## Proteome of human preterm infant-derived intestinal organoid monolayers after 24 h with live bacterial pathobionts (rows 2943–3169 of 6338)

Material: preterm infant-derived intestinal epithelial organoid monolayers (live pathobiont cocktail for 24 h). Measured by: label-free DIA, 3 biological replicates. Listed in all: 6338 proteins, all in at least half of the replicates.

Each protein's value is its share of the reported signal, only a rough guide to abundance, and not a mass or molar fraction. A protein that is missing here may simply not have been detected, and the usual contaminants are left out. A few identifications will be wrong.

DPM3: 20 ppm; MRPS33: 20 ppm; RRAGA: 20 ppm; IHH: 20 ppm; SRSF5: 20 ppm; ARGLU1: 20 ppm; MAVS: 20 ppm; MYD88: 20 ppm; AGPAT3: 20 ppm; IFI35: 20 ppm; PXMP2: 20 ppm; LPCAT1: 20 ppm; POFUT2: 20 ppm; MRPL47: 20 ppm; PNCK: 20 ppm; TXN2: 20 ppm; OSBPL1A: 20 ppm; ITSN1: 20 ppm; NHP2: 20 ppm; KLC1: 20 ppm; AHCTF1: 20 ppm; MRE11: 20 ppm; PCDH1: 20 ppm.
DYNLL2: 20 ppm; MTHFD1L: 20 ppm; FOXRED1: 20 ppm; PRKD2: 20 ppm; RRAS2: 20 ppm; PURB: 20 ppm; TMC5: 20 ppm; SELENOO: 20 ppm; OSBPL2: 20 ppm; CERS6: 20 ppm; NSUN2: 20 ppm; APIP: 20 ppm; PSME3: 20 ppm; GDE1: 20 ppm; ACTR10: 20 ppm; THUMPD1: 20 ppm; FAM50A: 20 ppm; YAP1: 20 ppm; SMCHD1: 20 ppm; CLASP2: 20 ppm; TDRD7: 20 ppm; SNW1: 20 ppm; NRM: 20 ppm.
PPP6R3: 20 ppm; NEK9: 19 ppm; AGO3/AGO2/AGO1: 19 ppm; ARMCX3: 19 ppm; CLPTM1L: 19 ppm; RRM2B: 19 ppm; GADD45GIP1: 19 ppm; ARHGEF18: 19 ppm; PTDSS1: 19 ppm; CHP2: 19 ppm; ALMS1: 19 ppm; RAVER1: 19 ppm; MRPS22: 19 ppm; TMEM135: 19 ppm; GCA: 19 ppm; SMARCE1: 19 ppm; SLC7A5: 19 ppm; RBBP9: 19 ppm; PLEKHA7: 19 ppm; GLYR1: 19 ppm; PPP1R10: 19 ppm; GNE: 19 ppm; LHPP: 19 ppm.
MRPL41: 19 ppm; VMA21: 19 ppm; COPS5: 19 ppm; FIP1L1: 19 ppm; EMC10: 19 ppm; ARPP19: 19 ppm; PNPLA2: 19 ppm; CSNK2A2: 19 ppm; CIAPIN1: 19 ppm; IBA57: 19 ppm; EIF2B4: 19 ppm; CHORDC1: 19 ppm; RIPK3: 19 ppm; HSPA2: 19 ppm; OXCT1: 19 ppm; TSPAN14: 19 ppm; DNAJB6: 19 ppm; ALG1: 19 ppm; CPSF3: 19 ppm; DDX42: 19 ppm; DCAF7: 19 ppm; UBA7: 19 ppm; PHACTR4: 19 ppm.
UROD: 19 ppm; AGAP3/AGAP1: 19 ppm; MRPL24: 19 ppm; DDR1: 19 ppm; MPC1: 19 ppm; DMAC2L: 19 ppm; ATP6AP2: 19 ppm; DDB2: 19 ppm; CDK11B: 19 ppm; SAFB2: 19 ppm; CLCC1: 19 ppm; TBC1D9B: 19 ppm; SHROOM3: 19 ppm; CEP44: 19 ppm; CDK5: 19 ppm; TOR1AIP2: 19 ppm; PTPMT1: 19 ppm; TLCD3A: 19 ppm; HSPA4L: 19 ppm; PLPP2: 19 ppm; GLA: 19 ppm; TNPO2: 19 ppm; COG5: 19 ppm.
DLGAP4: 19 ppm; CDKN2AIP: 19 ppm; KPNA6: 19 ppm; COG8: 19 ppm; MON2: 19 ppm; MRPS2: 18 ppm; SLMAP: 18 ppm; TMEM41B: 18 ppm; ARPIN: 18 ppm; BAZ2A: 18 ppm; LAMA5: 18 ppm; CNNM4: 18 ppm; CLIC4: 18 ppm; RIC8A: 18 ppm; DHX30: 18 ppm; RAP1GAP: 18 ppm; LETMD1: 18 ppm; MB21D2: 18 ppm; DMBT1: 18 ppm; EXOC1: 18 ppm; HTT: 18 ppm; RALGAPA2: 18 ppm; PPIL1: 18 ppm.
LDAH: 18 ppm; NEBL: 18 ppm; TP53I11: 18 ppm; NASP: 18 ppm; RETREG2: 18 ppm; DGLUCY: 18 ppm; SCPEP1: 18 ppm; HDDC2: 18 ppm; MINK1: 18 ppm; SUN1: 18 ppm; GBP1: 18 ppm; PHKB: 18 ppm; ALG11: 18 ppm; MAPRE2: 18 ppm; PSMB10: 18 ppm; RBM8A: 18 ppm; PMM1: 18 ppm; SMAP: 18 ppm; HS1BP3: 18 ppm; GHDC: 18 ppm; WBP11: 18 ppm; BUD31: 18 ppm; PFDN4: 18 ppm.
MRPL18: 18 ppm; CHPT1: 18 ppm; MACF1: 18 ppm; BCAS2: 18 ppm; TBC1D15: 18 ppm; METAP1: 18 ppm; COL4A1: 18 ppm; PCTP: 18 ppm; NUP62: 18 ppm; DHRSX: 18 ppm; RAB9A: 18 ppm; SNAP29: 18 ppm; ZFR: 18 ppm; WIPI2: 18 ppm; NAALADL1: 18 ppm; FAM8A1: 18 ppm; UBAP2L: 18 ppm; RIN2: 18 ppm; CUL2: 18 ppm; ORMDL3/ORMDL1: 18 ppm; AQP11: 18 ppm; MRPL43: 18 ppm; BTF3L4: 18 ppm.
MECP2: 18 ppm; SLC30A9: 18 ppm; RBM15: 18 ppm; MISP3: 18 ppm; MGAT2: 18 ppm; GGPS1: 18 ppm; SEMA3B: 18 ppm; NELFCD: 18 ppm; LMAN2L: 18 ppm; PYROXD1: 18 ppm; RANBP6: 18 ppm; EI24: 18 ppm; TRAF2: 18 ppm; RCN2: 18 ppm; FUOM: 18 ppm; ZNRD2: 18 ppm; GRK2: 18 ppm; GALNS: 18 ppm; DRG2: 18 ppm; CD82: 18 ppm; SIGIRR: 18 ppm; TFF2: 18 ppm; PPP2R5E: 18 ppm.
STK38: 18 ppm; HS2ST1: 18 ppm; PDF: 18 ppm; FRYL: 18 ppm; SLC27A4: 18 ppm; NHLRC3: 18 ppm; GPAT3: 18 ppm; SUMO2: 18 ppm; FAM98B: 18 ppm; PDZD11: 18 ppm; ODR4: 18 ppm; ABCC1: 18 ppm; CNOT7: 17 ppm; FAHD2B/FAHD2A: 17 ppm; SELENOS: 17 ppm; COA6: 17 ppm; PDP2: 17 ppm; XIAP: 17 ppm; GATD1: 17 ppm; TRIM3: 17 ppm.